## RRN11 (RNA polymerase I-specific transcription initiation factor RRN11), Saccharomyces cerevisiae

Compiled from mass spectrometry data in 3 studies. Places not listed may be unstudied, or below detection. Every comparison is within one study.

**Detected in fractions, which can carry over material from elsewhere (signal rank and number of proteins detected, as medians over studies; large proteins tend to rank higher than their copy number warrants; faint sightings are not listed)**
- cultured cells, chromatin [no. 690 of 4300 (2 studies, 430 to 940)]

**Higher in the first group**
- oleate vs glucose as carbon source, in whole cells of Saccharomyces cerevisiae strain BY4741: 2.5× (n=4)

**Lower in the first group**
- Zeocin vs untreated, in wild-type cells, in chromatin fraction of alpha-factor G1-arrested Saccharomyces cerevisiae cells: 3.9× (n=3)